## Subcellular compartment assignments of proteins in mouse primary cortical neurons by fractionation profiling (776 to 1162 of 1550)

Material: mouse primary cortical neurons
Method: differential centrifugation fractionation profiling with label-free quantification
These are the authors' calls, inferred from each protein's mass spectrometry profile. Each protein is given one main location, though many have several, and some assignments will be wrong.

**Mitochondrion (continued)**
Large ribosomal subunit protein mL48 (Mrpl48); Large ribosomal subunit protein mL50 (Mrpl50); Large ribosomal subunit protein mL54 (Mrpl54); Large ribosomal subunit protein mL55 (Mrpl55); Large ribosomal subunit protein mL62 (Mrpl58); Large ribosomal subunit protein bL9m (Mrpl9); Small ribosomal subunit protein uS10m (Mrps10); Small ribosomal subunit protein uS15m (Mrps15); Small ribosomal subunit protein uS17m (Mrps17); Small ribosomal subunit protein uS2m (Mrps2); Small ribosomal subunit protein mS22 (Mrps22); Small ribosomal subunit protein mS23 (Mrps23); Small ribosomal subunit protein uS3m (Mrps24); Small ribosomal subunit protein mS25 (Mrps25); Small ribosomal subunit protein mS27 (Mrps27); Small ribosomal subunit protein bS1m (Mrps28).
Large ribosomal subunit protein mL65 (Mrps30); Small ribosomal subunit protein mS31 (Mrps31); Small ribosomal subunit protein mS34 (Mrps34); Small ribosomal subunit protein mS35 (Mrps35); Small ribosomal subunit protein uS5m (Mrps5); Small ribosomal subunit protein uS7m (Mrps7); Small ribosomal subunit protein uS9m (Mrps9); Ribosome-recycling factor, mitochondrial (Mrrf); Mitochondrial peptide methionine sulfoxide reductase (Msra); Mitochondrial amidoxime reducing component 2 (Mtarc2); Mitochondrial carrier homolog 1 (Mtch1); Mitochondrial carrier homolog 2 (Mtch2); Cytochrome c oxidase subunit 1 (Mtco1); Cytochrome c oxidase subunit 2 (Mtco2); Mitochondrial fission regulator 1-like (Mtfr1l); Monofunctional C1-tetrahydrofolate synthase, mitochondrial (Mthfd1l).
Bifunctional methylenetetrahydrofolate dehydrogenase/cyclohydrolase 2, mitochondrial (Mthfd2l); Translation initiation factor IF-2, mitochondrial (Mtif2); NADH-ubiquinone oxidoreductase chain 4 (Mtnd4); NADH-ubiquinone oxidoreductase chain 5 (Mtnd5); Poly(A) RNA polymerase, mitochondrial (Mtpap); Metaxin-1 (Mtx1); Metaxin-2 (Mtx2); Asparaginyl-tRNA synthetase (Nars2); ATP-dependent (S)-NAD(P)H-hydrate dehydratase (Naxd); NAD(P)H-hydrate epimerase (Naxe); NADH dehydrogenase [ubiquinone] 1 alpha subcomplex subunit 10, mitochondrial (Ndufa10); NADH dehydrogenase [ubiquinone] 1 alpha subcomplex subunit 12 (Ndufa12); NADH dehydrogenase [ubiquinone] 1 alpha subcomplex subunit 13 (Ndufa13); NADH dehydrogenase [ubiquinone] 1 alpha subcomplex subunit 2 (Ndufa2); Cytochrome c oxidase subunit NDUFA4 (Ndufa4); NADH dehydrogenase [ubiquinone] 1 alpha subcomplex subunit 5 (Ndufa5).
NADH dehydrogenase [ubiquinone] 1 alpha subcomplex subunit 6 (Ndufa6); NADH dehydrogenase [ubiquinone] 1 alpha subcomplex subunit 7 (Ndufa7); NADH dehydrogenase [ubiquinone] 1 alpha subcomplex subunit 8 (Ndufa8); NADH dehydrogenase [ubiquinone] 1 alpha subcomplex subunit 9, mitochondrial (Ndufa9); Acyl carrier protein, mitochondrial (Ndufab1); Complex I intermediate-associated protein 30, mitochondrial (Ndufaf1); NADH dehydrogenase [ubiquinone] 1 alpha subcomplex assembly factor 2 (Ndufaf2); NADH dehydrogenase [ubiquinone] 1 alpha subcomplex assembly factor 4 (Ndufaf4); Protein arginine methyltransferase NDUFAF7, mitochondrial (Ndufaf7); NADH dehydrogenase [ubiquinone] 1 beta subcomplex subunit 10 (Ndufb10); NADH dehydrogenase [ubiquinone] 1 beta subcomplex subunit 11, mitochondrial (Ndufb11); NADH dehydrogenase [ubiquinone] 1 beta subcomplex subunit 4 (Ndufb4); NADH dehydrogenase [ubiquinone] 1 beta subcomplex subunit 5, mitochondrial (Ndufb5); NADH dehydrogenase [ubiquinone] 1 beta subcomplex subunit 6 (Ndufb6); NADH dehydrogenase [ubiquinone] 1 beta subcomplex subunit 7 (Ndufb7); NADH dehydrogenase [ubiquinone] 1 beta subcomplex subunit 8, mitochondrial (Ndufb8).
NADH dehydrogenase [ubiquinone] 1 beta subcomplex subunit 9 (Ndufb9); NADH dehydrogenase [ubiquinone] 1 subunit C2 (Ndufc2); NADH-ubiquinone oxidoreductase 75 kDa subunit, mitochondrial (Ndufs1); NADH dehydrogenase [ubiquinone] iron-sulfur protein 2, mitochondrial (Ndufs2); NADH dehydrogenase [ubiquinone] iron-sulfur protein 3, mitochondrial (Ndufs3); NADH dehydrogenase [ubiquinone] iron-sulfur protein 4, mitochondrial (Ndufs4); NADH dehydrogenase [ubiquinone] iron-sulfur protein 5 (Ndufs5); NADH dehydrogenase [ubiquinone] iron-sulfur protein 6, mitochondrial (Ndufs6); NADH dehydrogenase [ubiquinone] iron-sulfur protein 7, mitochondrial (Ndufs7); NADH dehydrogenase [ubiquinone] iron-sulfur protein 8, mitochondrial (Ndufs8); NADH dehydrogenase [ubiquinone] flavoprotein 1, mitochondrial (Ndufv1); NADH dehydrogenase [ubiquinone] flavoprotein 2, mitochondrial (Ndufv2); NADH:ubiquinone oxidoreductase core subunit V3 (Ndufv3); Cysteine desulfurase (Nfs1); NFU1 iron-sulfur cluster scaffold homolog, mitochondrial (Nfu1); NIF3-like protein 1 (Nif3l1): UniProt's location: cytoplasm and nucleus.
Protein NipSnap homolog 1 (Nipsnap1); Protein NipSnap homolog 2 (Nipsnap2); Protein NipSnap homolog 3B (Nipsnap3b): UniProt's location: cytoplasm and cytosol; Deaminated glutathione amidase (Nit1); Omega-amidase NIT2 (Nit2): UniProt's location: cytoplasm; Neurolysin, mitochondrial (Nln); Nucleoside diphosphate kinase 3 (Nme3); Nucleoside diphosphate kinase, mitochondrial (Nme4); NAD(P) transhydrogenase, mitochondrial (Nnt); Nitric oxide-associated protein 1 (Noa1); 5-cytosine rRNA methyltransferase NSUN4 (Nsun4); 5'-nucleotidase domain containing 2 (Nt5dc2); 5'-nucleotidase domain-containing protein 3 (Nt5dc3); Bis(5'-nucleosyl)-tetraphosphatase [asymmetrical] (Nudt2); Ornithine aminotransferase, mitochondrial (Oat); OCIA domain-containing protein 1 (Ociad1): UniProt's location: endosome.
2-oxoglutarate dehydrogenase-like, mitochondrial (Ogdhl); Optic atrophy 3 protein homolog (Opa3); Mitochondrial inner membrane protein OXA1L (Oxa1l); Succinyl-CoA:3-ketoacid coenzyme A transferase 1, mitochondrial (Oxct1); Oxidoreductase NAD-binding domain-containing protein 1 (Oxnad1); Putative monooxygenase p33MONOX (P33monox): UniProt's location: cytoplasm; Mitochondrial import inner membrane translocase subunit TIM16 (Pam16); Probable proline--tRNA ligase, mitochondrial (Pars2); Pyruvate carboxylase, mitochondrial (Pc); Propionyl-CoA carboxylase alpha chain, mitochondrial (Pcca); Propionyl-CoA carboxylase beta chain, mitochondrial (Pccb); Phosphoenolpyruvate carboxykinase [GTP], mitochondrial (Pck2); Pericentrin (Pcnt): UniProt's location: cytoplasm and cytoskeleton; 2',5'-phosphodiesterase 12 (Pde12); Pyruvate dehydrogenase E1 component subunit alpha, somatic form, mitochondrial (Pdha1); Pyruvate dehydrogenase E1 component subunit beta, mitochondrial (Pdhb).
Pyruvate dehydrogenase protein X component, mitochondrial (Pdhx); [Pyruvate dehydrogenase (acetyl-transferring)] kinase isozyme 1, mitochondrial (Pdk1); [Pyruvate dehydrogenase (acetyl-transferring)] kinase isozyme 2, mitochondrial (Pdk2); [Pyruvate dehydrogenase (acetyl-transferring)] kinase isozyme 3, mitochondrial (Pdk3); [Pyruvate dehydrogenase [acetyl-transferring]]-phosphatase 1, mitochondrial (Pdp1); [Pyruvate dehydrogenase [acetyl-transferring]]-phosphatase 2, mitochondrial (Pdp2); Pyruvate dehydrogenase phosphatase regulatory subunit, mitochondrial (Pdpr); CDP-diacylglycerol--glycerol-3-phosphate 3-phosphatidyltransferase, mitochondrial (Pgs1); Prohibitin 1 (Phb1); Prohibitin-2 (Phb2); Phosphatidylserine decarboxylase proenzyme, mitochondrial (Pisd); Presequence protease, mitochondrial (Pitrm1); Plasminogen receptor (KT) (Plgrkt): UniProt's location: cell membrane; Pyridoxal phosphate homeostasis protein (Plpbp); Mitochondrial-processing peptidase subunit alpha (Pmpca); Mitochondrial-processing peptidase subunit beta (Pmpcb).
Polyribonucleotide nucleotidyltransferase 1, mitochondrial (Pnpt1); Polymerase delta-interacting protein 2 (Poldip2); Inorganic pyrophosphatase 2, mitochondrial (Ppa2); Peptidyl-prolyl cis-trans isomerase F, mitochondrial (Ppif); Protoporphyrinogen oxidase (Ppox); Thioredoxin-dependent peroxide reductase, mitochondrial (Prdx3); Peroxiredoxin-5, mitochondrial (Prdx5); Mitochondrial ribonuclease P catalytic subunit (Prorp); Pentatricopeptide repeat-containing protein 1, mitochondrial (Ptcd1); Small ribosomal subunit protein mS39 (Ptcd3); Prostaglandin E synthase 2 (Ptges2): UniProt's location: Golgi and nucleus; Prostaglandin reductase-3 (Ptgr3): UniProt's location: peroxisome; Peptidyl-tRNA hydrolase 2, mitochondrial (Ptrh2); Pyrroline-5-carboxylate reductase 1, mitochondrial (Pycr1); Pyrroline-5-carboxylate reductase 2 (Pycr2); Glutamyl-tRNA(Gln) amidotransferase subunit A, mitochondrial (Qrsl1).
Probable arginine--tRNA ligase, mitochondrial (Rars2); RCC1-like G exchanging factor-like protein (Rcc1l); Retinol dehydrogenase 13 (Rdh13); Mitochondrial Rho GTPase 2 (Rhot2); Regulator of microtubule dynamics protein 1 (Rmdn1): UniProt's location: cytoplasm and cytoskeleton; Regulator of microtubule dynamics protein 3 (Rmdn3); NAD(P)H oxidoreductase RTN4IP1, mitochondrial (Rtn4ip1); Sorting and assembly machinery component 50 homolog (Samm50); NAD(+) hydrolase SARM1 (Sarm1); Serine--tRNA ligase, mitochondrial (Sars2); Succinate dehydrogenase [ubiquinone] flavoprotein subunit, mitochondrial (Sdha); Succinate dehydrogenase [ubiquinone] iron-sulfur subunit, mitochondrial (Sdhb); Sideroflexin-1 (Sfxn1); Sideroflexin-3 (Sfxn3); Sideroflexin-5 (Sfxn5); Serine hydroxymethyltransferase, mitochondrial (Shmt2).
NAD-dependent protein deacylase sirtuin-5, mitochondrial (Sirt5); Tricarboxylate transport protein, mitochondrial (Slc25a1); Mitochondrial dicarboxylate carrier (Slc25a10); Mitochondrial 2-oxoglutarate/malate carrier protein (Slc25a11); Electrogenic aspartate/glutamate antiporter SLC25A12, mitochondrial (Slc25a12); Electrogenic aspartate/glutamate antiporter SLC25A13, mitochondrial (Slc25a13); Mitochondrial carnitine/acylcarnitine carrier protein (Slc25a20); Mitochondrial glutamate carrier 1 (Slc25a22); Mitochondrial adenyl nucleotide antiporter SLC25A23 (Slc25a23); Solute carrier family 25 member 3 (Slc25a3); ADP/ATP translocase 1 (Slc25a4); Mitochondrial outer membrane protein SLC25A46 (Slc25a46); ADP/ATP translocase 2 (Slc25a5); Mitochondrial nicotinamide adenine dinucleotide transporter SLC25A51 (Slc25a51); Proton-coupled zinc antiporter SLC30A9, mitochondrial (Slc30a9); SRA stem-loop-interacting RNA-binding protein, mitochondrial (Slirp).
Superoxide dismutase [Mn], mitochondrial (Sod2); SPRY domain-containing protein 4 (Spryd4); Spectrin beta chain, erythrocytic (Sptb): UniProt's location: cytoplasm and cytoskeleton; Single-stranded DNA-binding protein, mitochondrial (Ssbp1); Stomatin-like protein 2, mitochondrial (Stoml2); Succinate--CoA ligase [ADP-forming] subunit beta, mitochondrial (Sucla2); Succinate--CoA ligase [ADP/GDP-forming] subunit alpha, mitochondrial (Suclg1); Succinate--CoA ligase [GDP-forming] subunit beta, mitochondrial (Suclg2); ATP-dependent RNA helicase SUPV3L1, mitochondrial (Supv3l1); Surfeit locus protein 1 (Surf1); Synaptojanin-2-binding protein (Synj2bp); Translational activator of cytochrome c oxidase 1 (Taco1); Phosphatidate cytidylyltransferase, mitochondrial (Tamm41); Threonine--tRNA ligase, mitochondrial (Tars2); FAST kinase domain-containing protein 4 (Tbrg4); Tudor and KH domain-containing protein (Tdrkh).
Transcription factor A, mitochondrial (Tfam); Dimethyladenosine transferase 1, mitochondrial (Tfb1m); Threonine synthase-like 1 (Thnsl1); Mitochondrial import inner membrane translocase subunit Tim10 (Timm10); Mitochondrial import inner membrane translocase subunit Tim13 (Timm13); Mitochondrial import inner membrane translocase subunit Tim17-B (Timm17b); Mitochondrial import inner membrane translocase subunit Tim23 (Timm23); Mitochondrial import inner membrane translocase subunit Tim29 (Timm29); Mitochondrial import inner membrane translocase subunit TIM44 (Timm44); Mitochondrial import inner membrane translocase subunit TIM50 (Timm50); Mitochondrial import inner membrane translocase subunit Tim8 A (Timm8a1); Mitochondrial import inner membrane translocase subunit Tim8 B (Timm8b); Mitochondrial import inner membrane translocase subunit Tim9 (Timm9); Transmembrane protein 11, mitochondrial (Tmem11); Mitochondrial import receptor subunit TOM22 homolog (Tomm22); Mitochondrial import receptor subunit TOM40 homolog (Tomm40).
Mitochondrial import receptor subunit TOM70 (Tomm70); Heat shock protein 75 kDa, mitochondrial (Trap1); tRNA methyltransferase 10 homolog C (Trmt10c); Mitochondrial tRNA-specific 2-thiouridylase 1 (Trmu); CCA tRNA nucleotidyltransferase 1, mitochondrial (Trnt1); Pseudouridylate synthase TRUB2, mitochondrial (Trub2); Elongation factor Ts, mitochondrial (Tsfm); Thiosulfate sulfurtransferase (Tst); Elongation factor Tu, mitochondrial (Tufm); Thioredoxin, mitochondrial (Txn2); Thioredoxin reductase 2, mitochondrial (Txnrd2); Ubiquinol-cytochrome c reductase complex assembly factor 1 (Uqcc1); Ubiquinol-cytochrome c reductase complex assembly factor 2 (Uqcc2); Cytochrome b-c1 complex subunit 7 (Uqcrb); Cytochrome b-c1 complex subunit 1, mitochondrial (Uqcrc1); Cytochrome b-c1 complex subunit 2, mitochondrial (Uqcrc2).
Cytochrome b-c1 complex subunit Rieske, mitochondrial (Uqcrfs1); Cytochrome b-c1 complex subunit 6, mitochondrial (Uqcrh); Cytochrome b-c1 complex subunit 8 (Uqcrq); Ubiquitin carboxyl-terminal hydrolase 30 (Usp30); Valine--tRNA ligase, mitochondrial (Vars2); Non-selective voltage-gated ion channel VDAC2 (Vdac2); Non-selective voltage-gated ion channel VDAC3 (Vdac3); von Willebrand factor A domain-containing protein 8 (Vwa8); Tryptophan--tRNA ligase, mitochondrial (Wars2); Tyrosine--tRNA ligase, mitochondrial (Yars2); ATP-dependent zinc metalloprotease YME1L1 (Yme1l1).

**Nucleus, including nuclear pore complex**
Actin-like protein 6A (Actl6a); Activity-dependent neuroprotector homeobox protein (Adnp); Protein ELYS (Ahctf1); A-kinase anchor protein 8 (Akap8); Aprataxin (Aptx); AT-rich interactive domain-containing protein 1A (Arid1a); AT-rich interactive domain-containing protein 1B (Arid1b); AT-rich interactive domain-containing protein 2 (Arid2); Set1/Ash2 histone methyltransferase complex subunit ASH2 (Ash2l); ATPase family, AAA domain containing 2B (Atad2b); Serine-protein kinase ATM (Atm); Transcriptional regulator ATRX (Atrx); BPTF-associated chromatin complex component 1 (Bacc1); Transcription regulator protein BACH2 (Bach2).
Tyrosine-protein kinase BAZ1B (Baz1b); BCL11 transcription factor A (Bcl11a); B-cell lymphoma/leukemia 11B (Bcl11b); B-cell CLL/lymphoma 7 protein family member A (Bcl7a); Biorientation of chromosomes in cell division protein 1-like 1 (Bod1l); Ribosome biogenesis protein BOP1 (Bop1); Bromodomain-containing protein 3 (Brd3); Bromodomain-containing protein 4 (Brd4); Chromobox protein homolog 1 (Cbx1); Chromobox protein homolog 2 (Cbx2); Chromobox protein homolog 5 (Cbx5); Centromere protein V (Cenpv); CGG triplet repeat-binding protein 1 (Cggbp1); Chromosome alignment-maintaining phosphoprotein 1 (Champ1).
Chromodomain helicase DNA binding protein 3 (Chd3); Chromodomain-helicase-DNA-binding protein 4 (Chd4); Chromodomain-helicase-DNA-binding protein 8 (Chd8); N-acylneuraminate cytidylyltransferase (Cmas); Cyclic AMP-responsive element-binding protein 1 (Creb1); Histone lysine acetyltransferase CREBBP (Crebbp); Transcriptional repressor CTCF (Ctcf); RNA polymerase-associated protein CTR9 homolog (Ctr9); ATP-dependent RNA helicase DDX50 (Ddx50); Protein DEK (Dek); Pre-mRNA-splicing factor ATP-dependent RNA helicase PRP16 (Dhx38); Death-inducer obliterator 1 (Dido1); H/ACA ribonucleoprotein complex subunit DKC1 (Dkc1); DNA methyltransferase 1-associated protein 1 (Dmap1).
DNA (cytosine-5)-methyltransferase 1 (Dnmt1); DNA (cytosine-5)-methyltransferase 3A (Dnmt3a); Zinc finger protein ubi-d4 (Dpf2); Histone-lysine N-methyltransferase EHMT1 (Ehmt1); Histone-lysine N-methyltransferase EHMT2 (Ehmt2); Ribosomal RNA small subunit methyltransferase NEP1 (Emg1); Eomesodermin homolog (Eomes); rRNA 2'-O-methyltransferase fibrillarin (Fbl); F-box only protein 11 (Fbxo11); Forkhead box protein K2 (Foxk2); H/ACA ribonucleoprotein complex subunit 1 (Gar1); Transcriptional repressor p66 alpha (Gatad2a); Transcriptional repressor p66-beta (Gatad2b); Cytokine-like nuclear factor N-PAC (Glyr1).
General transcription factor 3C polypeptide 2 (Gm29609); General transcription factor II-I (Gtf2i); General transcription factor 3C polypeptide 1 (Gtf3c1); General transcription factor 3C polypeptide 4 (Gtf3c4); General transcription factor 3C polypeptide 5 (Gtf3c5); Histone H1.0 (H1-0); H1 histone family, member X (H1f10); Histone deacetylase 1 (Hdac1); Histone deacetylase 2 (Hdac2); Hepatoma-derived growth factor-related protein 3 (Hdgfl3); Lymphocyte-specific helicase (Hells); Protein HIRA (Hira); High mobility group protein 20A (Hmg20a); High mobility group protein HMGI-C (Hmga2).
High mobility group nucleosome-binding domain-containing protein 5 (Hmgn5); Heterochromatin protein 1-binding protein 3 (Hp1bp3); Integrator complex subunit 13 (IntS13); Integrator complex subunit 1 (Ints1); Integrator complex subunit 10 (Ints10); Integrator complex subunit 14 (Ints14); Integrator complex subunit 2 (Ints2); Integrator complex subunit 3 (Ints3); Integrator complex subunit 4 (Ints4); Integrator complex subunit 6 (Ints6); KH homology domain-containing protein 4 (Khdc4); KH domain-containing, RNA-binding, signal transduction-associated protein 2 (Khdrbs2); Chromosome-associated kinesin KIF4 (Kif4); Delta(14)-sterol reductase LBR (Lbr).
DNA ligase 3 (Lig3); Lamin-B1 (Lmnb1); Lamin-B2 (Lmnb2); Core histone macro-H2A.1 (Macroh2a1); Core histone macro-H2A.2 (Macroh2a2); Mitotic spindle assembly checkpoint protein MAD1 (Mad1l1); Mitotic spindle assembly checkpoint protein MAD2A (Mad2l1); Methyl-CpG-binding domain protein 3 (Mbd3); Mediator of RNA polymerase II transcription subunit 12 (Med12); Mediator of RNA polymerase II transcription subunit 14 (Med14); Mediator of RNA polymerase II transcription subunit 23 (Med23); Mediator of RNA polymerase II transcription subunit 24 (Med24); Mediator of RNA polymerase II transcription subunit 25 (Med25); Mediator of RNA polymerase II transcription subunit 29 (Med29).
Mediator of RNA polymerase II transcription subunit 8 (Med8); Proliferation marker protein Ki-67 (Mki67); ATPase MORC2A (Morc2a); Double-strand break repair protein MRE11 (Mre11); DNA mismatch repair protein Msh3 (Msh3); Metastasis associated 1 (Mta1); Metastasis-associated protein MTA2 (Mta2); Myb-binding protein 1A (Mybbp1a); RNA cytidine acetyltransferase (Nat10); Nuclear receptor coactivator 5 (Ncoa5); Nuclear receptor corepressor 1 (Ncor1); Neurogenic differentiation factor 2 (Neurod2); Nuclear factor 1 A-type (Nfia); Nuclear factor 1 X-type (Nfix).
60S ribosome subunit biogenesis protein NIP7 homolog (Nip7); Nipped-B-like protein (Nipbl); Nucleolar complex protein 3 homolog (Noc3l); Nucleolar and coiled-body phosphoprotein 1 (Nolc1); 28S rRNA (cytosine-C(5))-methyltransferase (Nop2); Nucleolar protein 56 (Nop56); Nucleolar protein 58 (Nop58); Nuclear receptor subfamily 2 group C member 2 (Nr2c2); COUP transcription factor 1 (Nr2f1); Nuclear mitotic apparatus protein 1 (Numa1); Nuclear pore complex protein Nup107 (Nup107); Nuclear pore complex protein Nup133 (Nup133); Nuclear pore complex protein Nup153 (Nup153); Nuclear pore complex protein Nup155 (Nup155).
Nuclear pore complex protein Nup160 (Nup160); Nucleoporin NUP188 (Nup188); Nucleoporin 205 (Nup205); Nuclear pore membrane glycoprotein 210 (Nup210); Nuclear pore complex protein Nup214 (Nup214); Nucleoporin NUP35 (Nup35); Nucleoporin Nup37 (Nup37); Nuclear pore complex protein Nup50 (Nup50); Nuclear pore complex protein Nup54 (Nup54); Nucleoporin p58/p45 (Nup58); Nuclear pore glycoprotein p62 (Nup62); Nuclear pore complex protein Nup93 (Nup93); Nuclear pore complex protein Nup98-Nup96 (Nup98); RNA polymerase II-associated factor 1 homolog (Paf1).
Poly [ADP-ribose] polymerase (Parp1); Protein polybromo-1 (Pbrm1); Sister chromatid cohesion protein PDS5 homolog B (Pds5b); Polyhomeotic-like protein 2 (Phc2); Lysine-specific demethylase PHF2 (Phf2); PHD finger protein 3 (Phf3); Bifunctional polynucleotide phosphatase/kinase (Pnkp); Pogo transposable element with ZNF domain (Pogz); DNA-directed RNA polymerase II subunit RPB7 (Polr2g); POU domain, class 3, transcription factor 3 (Pou3f3); Serine/threonine-protein phosphatase 1 regulatory subunit 10 (Ppp1r10); PC4 and SFRS1-interacting protein (Psip1).